## Mus musculus RIKEN cDNA 3110082I17 gene (3110082I17Rik)

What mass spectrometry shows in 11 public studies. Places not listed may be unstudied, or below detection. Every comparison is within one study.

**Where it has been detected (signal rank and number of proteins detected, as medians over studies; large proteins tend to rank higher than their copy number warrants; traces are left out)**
- neural progenitor cells [no. 1300 of 6300 (1 study)]
- pluripotent stem cells [no. 1900 of 7000 (1 study)]
- IMG microglial cells [no. 2600 of 7700 (2 studies, 2200 to 2900)]
- C2C12 cells [no. 3300 of 7200 (1 study)]
- pancreatic islets [no. 3100 of 5900 (1 study)]
- Hepa 1-6 cells [no. 2800 of 4500 (1 study)]
- mast cells [no. 4000 of 6600 (1 study)]
- stomach [no. 5000 of 7700 (1 study)]
- lung [no. 6500 of 9700 (1 study)]

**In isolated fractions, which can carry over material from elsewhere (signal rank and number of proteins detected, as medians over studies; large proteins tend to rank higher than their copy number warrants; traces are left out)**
- pluripotent stem cells, chromatin [no. 990 of 5600 (1 study)]

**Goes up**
- midostaurin (100 nM, 24 h) vs untreated, in subcellular fractions of mouse Ba/F3 cells expressing FLT3-ITD in the juxtamembrane domain: 2.1x (n=3)

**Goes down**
- IgE, IL-4 and IL-33 vs untreated, in cultured primary mouse mast cells: 1.7x (n=4)